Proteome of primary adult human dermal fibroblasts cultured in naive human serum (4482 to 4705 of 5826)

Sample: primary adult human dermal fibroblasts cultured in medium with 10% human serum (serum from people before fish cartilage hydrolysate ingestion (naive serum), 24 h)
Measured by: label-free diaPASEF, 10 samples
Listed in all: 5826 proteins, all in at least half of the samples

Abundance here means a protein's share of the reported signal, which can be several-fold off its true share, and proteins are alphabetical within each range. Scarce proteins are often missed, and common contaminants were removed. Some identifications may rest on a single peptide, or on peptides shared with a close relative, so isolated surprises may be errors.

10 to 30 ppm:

| symbol | accession | protein name |
| --- | --- | --- |
| ABCB6 | Q9NP58 | ATP-binding cassette sub-family B member 6 |
| ADAM9 | Q13443 | Disintegrin and metalloproteinase domain-containing protein 9 |
| AFAP1 | Q8N556 | Actin filament-associated protein 1 |
| AGT | P01019 | Angiotensinogen |
| AMOTL2 | Q9Y2J4 | Angiomotin-like protein 2 |
| ANK1 | P16157 | Ankyrin-1 |
| APBA1 | Q02410 | Amyloid-beta A4 precursor protein-binding family A member 1 |
| APBA3 | O96018 | Amyloid-beta A4 precursor protein-binding family A member 3 |
| APTX | Q7Z2E3 | Aprataxin |
| ARHGEF17 | Q96PE2 | Rho guanine nucleotide exchange factor 17 |
| ARHGEF6 | Q15052 | Rho guanine nucleotide exchange factor 6 |
| ARID1B | Q8NFD5 | AT-rich interactive domain-containing protein 1B |
| ATM | Q13315 | Serine-protein kinase ATM |
| AURKB | Q96GD4 | Aurora kinase B |
| BAZ1A | Q9NRL2 | Bromodomain adjacent to zinc finger domain protein 1A |
| BAZ1B | Q9UIG0 | Tyrosine-protein kinase BAZ1B |
| BCL2L1 | Q07817 | Bcl-2-like protein 1 |
| BDNF | P23560 | Neurotrophic factor BDNF precursor form |
| BECN1 | Q14457 | Beclin-1 |
| BIN3 | Q9NQY0 | Bridging integrator 3 |
| BRD2 | P25440 | Bromodomain-containing protein 2 |
| BRD3 | Q15059 | Bromodomain-containing protein 3 |
| BTN2A1 | Q7KYR7 | Butyrophilin subfamily 2 member A1 |
| BUB1B | O60566 | Mitotic checkpoint serine/threonine-protein kinase BUB1 beta |
| C11orf54 | Q9H0W9 | Ester hydrolase C11orf54 |
| C5orf24 | Q7Z6I8 | UPF0461 protein C5orf24 |
| CACTIN | Q8WUQ7 | Splicing factor Cactin |
| CASP7 | P55210 | Caspase-7 |
| CC2D1B | Q5T0F9 | Coiled-coil and C2 domain-containing protein 1B |
| CCDC134 | Q9H6E4 | Coiled-coil domain-containing protein 134 |
| CD2AP | Q9Y5K6 | CD2-associated protein |
| CDC20 | Q12834 | Cell division cycle protein 20 homolog |
| CDC42BPA | Q5VT25 | Serine/threonine-protein kinase MRCK alpha |
| CEP41 | Q9BYV8 | Centrosomal protein of 41 kDa |
| CEP55 | Q53EZ4 | Centrosomal protein of 55 kDa |
| CEP97 | Q8IW35 | Centrosomal protein of 97 kDa |
| CFDP1 | Q9UEE9 | Craniofacial development protein 1 |
| CHAMP1 | Q96JM3 | Chromosome alignment-maintaining phosphoprotein 1 |
| CHID1 | Q9BWS9 | Chitinase domain-containing protein 1 |
| CKAP2 | Q8WWK9 | Cytoskeleton-associated protein 2 |
| CLASP2 | O75122 | CLIP-associating protein 2 |
| COG1 | Q8WTW3 | Conserved oligomeric Golgi complex subunit 1 |
| COL5A1 | P20908 | Collagen alpha-1(V) chain |
| CRELD2 | Q6UXH1 | Protein disulfide isomerase CRELD2 |
| CTF1 | Q16619 | Cardiotrophin-1 |
| DCAF6 | Q58WW2 | DDB1- and CUL4-associated factor 6 |
| DCAKD | Q8WVC6 | Dephospho-CoA kinase domain-containing protein |
| DCTN6 | O00399 | Dynactin subunit 6 |
| DDX18 | Q9NVP1 | ATP-dependent RNA helicase DDX18 |
| DHRS7B | Q6IAN0 | Dehydrogenase/reductase SDR family member 7B |
| DHX37 | Q8IY37 | Probable ATP-dependent RNA helicase DHX37 |
| DIDO1 | Q9BTC0 | Death-inducer obliterator 1 |
| DLG5 | Q8TDM6 | Disks large homolog 5 |
| DLGAP5 | Q15398 | Disks large-associated protein 5 |
| DNAJC15 | Q9Y5T4 | DnaJ homolog subfamily C member 15 |
| DNPH1 | O43598 | 5-hydroxymethyl-dUMP N-hydrolase |
| DOHH | Q9BU89 | Deoxyhypusine hydroxylase |
| DPCD | Q9BVM2 | Protein DPCD |
| DPH6 | Q7L8W6 | Diphthine--ammonia ligase |
| DPY19L3 | Q6ZPD9 | Protein C-mannosyl-transferase DPY19L3 |
| EDC3 | Q96F86 | Enhancer of mRNA-decapping protein 3 |
| EPHA4 | P54764 | Ephrin type-A receptor 4 |
| EPHB2 | P29323 | Ephrin type-B receptor 2 |
| FAHD1 | Q6P587 | Oxaloacetate tautomerase FAHD1, mitochondrial |
| FBXW8 | Q8N3Y1 | F-box/WD repeat-containing protein 8 |
| FOSL2 | P15408 | Fos-related antigen 2 |
| GCDH | Q92947 | Glutaryl-CoA dehydrogenase, mitochondrial |
| GEMIN2 | O14893 | Gem-associated protein 2 |
| GINS3 | Q9BRX5 | DNA replication complex GINS protein PSF3 |
| GLT8D2 | Q9H1C3 | Glycosyltransferase 8 domain-containing protein 2 |
| GPALPP1 | Q8IXQ4 | GPALPP motifs-containing protein 1 |
| GRWD1 | Q9BQ67 | Glutamate-rich WD repeat-containing protein 1 |
| GSTZ1 | O43708 | Maleylacetoacetate isomerase |
| GTF2E1 | P29083 | General transcription factor IIE subunit 1 |
| GXYLT1 | Q4G148 | Glucoside xylosyltransferase 1 |
| HARS2 | P49590 | Histidine--tRNA ligase, mitochondrial |
| HAUS4 | Q9H6D7 | HAUS augmin-like complex subunit 4 |
| HAUS6 | Q7Z4H7 | HAUS augmin-like complex subunit 6 |
| HPS3 | Q969F9 | BLOC-2 complex member HPS3 |
| HPS6 | Q86YV9 | BLOC-2 complex member HPS6 |
| HRG | P04196 | Histidine-rich glycoprotein |
| IDUA | P35475 | Alpha-L-iduronidase |
| INPP1 | P49441 | Inositol polyphosphate 1-phosphatase |
| INTS7 | Q9NVH2 | Integrator complex subunit 7 |
| ISCA2 | Q86U28 | Iron-sulfur cluster assembly 2 homolog, mitochondrial |
| ITFG1 | Q8TB96 | T-cell immunomodulatory protein |
| JOSD2 | Q8TAC2 | Josephin-2 |
| JUND | P17535 | Transcription factor JunD |
| KIAA1191 | Q96A73 | Putative monooxygenase p33MONOX |
| KIF15 | Q9NS87 | Kinesin-like protein KIF15 |
| KIF20A | O95235 | Kinesin-like protein KIF20A |
| KXD1 | Q9BQD3 | KxDL motif-containing protein 1 |
| LGALS3BP | Q08380 | Galectin-3-binding protein |
| LRP10 | Q7Z4F1 | Low-density lipoprotein receptor-related protein 10 |
| LRP8 | Q14114 | Low-density lipoprotein receptor-related protein 8 |
| LYRM4 | Q9HD34 | LYR motif-containing protein 4 |
| LZTR1 | Q8N653 | Leucine-zipper-like transcriptional regulator 1 |
| MAP3K4 | Q9Y6R4 | Mitogen-activated protein kinase kinase kinase 4 |
| MBL2 | P11226 | Mannose-binding protein C |
| MCC | P23508 | Colorectal mutant cancer protein |
| MED18 | Q9BUE0 | Mediator of RNA polymerase II transcription subunit 18 |
| MICU2 | Q8IYU8 | Calcium uptake protein 2, mitochondrial |
| MINDY2 | Q8NBR6 | Ubiquitin carboxyl-terminal hydrolase MINDY-2 |
| MIOS | Q9NXC5 | GATOR2 complex protein MIOS |
| MIX23 | Q4VC31 | Protein MIX23 |
| MKRN2 | Q9H000 | E3 ubiquitin-protein ligase makorin-2 |
| MMGT1 | Q8N4V1 | ER membrane protein complex subunit 5 |
| MORC3 | Q14149 | MORC family CW-type zinc finger protein 3 |
| MRPL28 | Q13084 | Large ribosomal subunit protein bL28m |
| MRTFA | Q969V6 | Myocardin-related transcription factor A |
| MT-ND5 | P03915 | NADH-ubiquinone oxidoreductase chain 5 |
| MYO10 | Q9HD67 | Unconventional myosin-X |
| NAB2 | Q15742 | NGFI-A-binding protein 2 |
| NCOA3 | Q9Y6Q9 | Nuclear receptor coactivator 3 |
| NCOR1 | O75376 | Nuclear receptor corepressor 1 |
| NDN | Q99608 | Necdin |
| NDUFA5 | Q16718 | NADH dehydrogenase [ubiquinone] 1 alpha subcomplex subunit 5 |
| NDUFA7 | O95182 | NADH dehydrogenase [ubiquinone] 1 alpha subcomplex subunit 7 |
| NDUFAF4 | Q9P032 | NADH dehydrogenase [ubiquinone] 1 alpha subcomplex assembly factor 4 |
| NDUFAF7 | Q7L592 | Protein arginine methyltransferase NDUFAF7, mitochondrial |
| NDUFS6 | O75380 | NADH dehydrogenase [ubiquinone] iron-sulfur protein 6, mitochondrial |
| NECTIN2 | Q92692 | Nectin-2 |
| NFKB1 | P19838 | Nuclear factor NF-kappa-B p105 subunit |
| NIP7 | Q9Y221 | 60S ribosome subunit biogenesis protein NIP7 homolog |
| NOP16 | Q9Y3C1 | Nucleolar protein 16 |
| NSMCE2 | Q96MF7 | E3 SUMO-protein ligase NSE2 |
| NUDT2 | P50583 | Bis(5'-nucleosyl)-tetraphosphatase [asymmetrical] |
| NUTF2 | P61970 | Nuclear transport factor 2 |
| OSBPL9 | Q96SU4 | Oxysterol-binding protein-related protein 9 |
| OXA1L | Q15070 | Mitochondrial inner membrane protein OXA1L |
| PALS2 | Q9NZW5 | Protein PALS2 |
| PAXBP1 | Q9Y5B6 | PAX3- and PAX7-binding protein 1 |
| PEX3 | P56589 | Peroxisomal biogenesis factor 3 |
| PGLYRP2 | Q96PD5 | N-acetylmuramoyl-L-alanine amidase |
| PHACTR2 | O75167 | Phosphatase and actin regulator 2 |
| PHKB | Q93100 | Phosphorylase b kinase regulatory subunit beta |
| PI4K2B | Q8TCG2 | Phosphatidylinositol 4-kinase type 2-beta |
| PIGK | Q92643 | GPI-anchor transamidase |
| PIK3C3 | Q8NEB9 | Phosphatidylinositol 3-kinase catalytic subunit type 3 |
| PJA2 | O43164 | E3 ubiquitin-protein ligase Praja-2 |
| PLAT | P00750 | Tissue-type plasminogen activator |
| PLK1 | P53350 | Serine/threonine-protein kinase PLK1 |
| POLD2 | P49005 | DNA polymerase delta subunit 2 |
| POLR1G | O15446 | DNA-directed RNA polymerase I subunit RPA34 |
| PPL | O60437 | Periplakin |
| PREPL | Q4J6C6 | Prolyl endopeptidase-like |
| PRIM2 | P49643 | DNA primase large subunit |
| PRPF39 | Q86UA1 | Pre-mRNA-processing factor 39 |
| PRRX2 | Q99811 | Paired mesoderm homeobox protein 2 |
| PYGO2 | Q9BRQ0 | Pygopus homolog 2 |
| RAB11FIP2 | Q7L804 | Rab11 family-interacting protein 2 |
| RBBP5 | Q15291 | Retinoblastoma-binding protein 5 |
| RBCK1 | Q9BYM8 | RanBP-type and C3HC4-type zinc finger-containing protein 1 |
| RDH13 | Q8NBN7 | Retinol dehydrogenase 13 |
| RELB | Q01201 | Transcription factor RelB |
| RHOC | P08134 | Rho-related GTP-binding protein RhoC |
| RHOT2 | Q8IXI1 | Mitochondrial Rho GTPase 2 |
| RNASEH2C | Q8TDP1 | Ribonuclease H2 subunit C |
| RNF114 | Q9Y508 | E3 ubiquitin-protein ligase RNF114 |
| RNF2 | Q99496 | E3 ubiquitin-protein ligase RING2 |
| RUFY2 | Q8WXA3 | RUN and FYVE domain-containing protein 2 |
| SAP18 | O00422 | Histone deacetylase complex subunit SAP18 |
| SEC61G | P60059 | Protein transport protein Sec61 subunit gamma |
| SESTD1 | Q86VW0 | SEC14 domain and spectrin repeat-containing protein 1 |
| SETD1A | O15047 | Histone-lysine N-methyltransferase SETD1A |
| SHCBP1 | Q8NEM2 | SHC SH2 domain-binding protein 1 |
| SIRT3 | Q9NTG7 | NAD-dependent protein deacetylase sirtuin-3, mitochondrial |
| SLAIN2 | Q9P270 | SLAIN motif-containing protein 2 |
| SLC25A10 | Q9UBX3 | Mitochondrial dicarboxylate carrier |
| SLC25A20 | O43772 | Mitochondrial carnitine/acylcarnitine carrier protein |
| SLC35B3 | Q9H1N7 | Adenosine 3'-phospho 5'-phosphosulfate transporter 2 |
| SLC35E1 | Q96K37 | Solute carrier family 35 member E1 |
| SLC35F2 | Q8IXU6 | Solute carrier family 35 member F2 |
| SLC9A7 | Q96T83 | Sodium/hydrogen exchanger 7 |
| SLU7 | O95391 | Pre-mRNA-splicing factor SLU7 |
| SNX11 | Q9Y5W9 | Sorting nexin-11 |
| SNX33 | Q8WV41 | Sorting nexin-33 |
| SPIRE1 | Q08AE8 | Protein spire homolog 1 |
| SPTLC2 | O15270 | Serine palmitoyltransferase 2 |
| SSBP2 | P81877 | Single-stranded DNA-binding protein 2 |
| SSH1 | Q8WYL5 | Protein phosphatase Slingshot homolog 1 |
| SSH3 | Q8TE77 | Protein phosphatase Slingshot homolog 3 |
| STK38 | Q15208 | Serine/threonine-protein kinase 38 |
| STK39 | Q9UEW8 | STE20/SPS1-related proline-alanine-rich protein kinase |
| STK4 | Q13043 | Serine/threonine-protein kinase 4 |
| STX2 | P32856 | Syntaxin-2 |
| STXBP6 | Q8NFX7 | Syntaxin-binding protein 6 |
| SUFU | Q9UMX1 | Suppressor of fused homolog |
| SYNJ1 | O43426 | Synaptojanin-1 |
| SYNPO | Q8N3V7 | Synaptopodin |
| TAF6L | Q9Y6J9 | TAF6-like RNA polymerase II p300/CBP-associated factor-associated factor 65 kDa subunit 6L |
| TAF9 | Q16594 | Transcription initiation factor TFIID subunit 9 |
| TBC1D2 | Q9BYX2 | TBC1 domain family member 2A |
| TBC1D2B | Q9UPU7 | TBC1 domain family member 2B |
| TGFBR3 | Q03167 | Transforming growth factor beta receptor type 3 |
| TGIF1/TGIF2 | Q15583 | Homeobox protein TGIF1 |
| THADA | Q6YHU6 | tRNA (32-2'-O)-methyltransferase regulator THADA |
| THYN1 | Q9P016 | Thymocyte nuclear protein 1 |
| TLE3 | Q04726 | Transducin-like enhancer protein 3 |
| TNIP1 | Q15025 | TNFAIP3-interacting protein 1 |
| TRABD | Q9H4I3 | TraB domain-containing protein |
| TRAFD1 | O14545 | TRAF-type zinc finger domain-containing protein 1 |
| TRIM38 | O00635 | E3 ubiquitin-protein ligase TRIM38 |
| TTN | Q8WZ42 | Titin |
| UBE2J2 | Q8N2K1 | Ubiquitin-conjugating enzyme E2 J2 |
| UBE2Q1 | Q7Z7E8 | Ubiquitin-conjugating enzyme E2 Q1 |
| UBR5 | O95071 | E3 ubiquitin-protein ligase UBR5 |
| UFC1 | Q9Y3C8 | Ubiquitin-fold modifier-conjugating enzyme 1 |
| URB2 | Q14146 | Unhealthy ribosome biogenesis protein 2 homolog |
| USP19 | O94966 | Ubiquitin carboxyl-terminal hydrolase 19 |
| UTP3 | Q9NQZ2 | Something about silencing protein 10 |
| VPS37A | Q8NEZ2 | Vacuolar protein sorting-associated protein 37A |
| VPS50 | Q96JG6 | Syndetin |
| WARS2 | Q9UGM6 | Tryptophan--tRNA ligase, mitochondrial |
| WBP4 | O75554 | WW domain-binding protein 4 |
| WTIP | A6NIX2 | Wilms tumor protein 1-interacting protein |
| YAE1 | Q9NRH1 | Protein YAE1 homolog |
| YY1 | P25490 | Transcriptional repressor protein YY1 |
| ZC3H13 | Q5T200 | Zinc finger CCCH domain-containing protein 13 |
| ZHX3 | Q9H4I2 | Zinc fingers and homeoboxes protein 3 |
| ZMAT2 | Q96NC0 | Zinc finger matrin-type protein 2 |
| ZNF148 | Q9UQR1 | Zinc finger protein 148 |
| ZNF217 | O75362 | Zinc finger protein 217 |
| ZNFX1 | Q9P2E3 | NFX1-type zinc finger-containing protein 1 |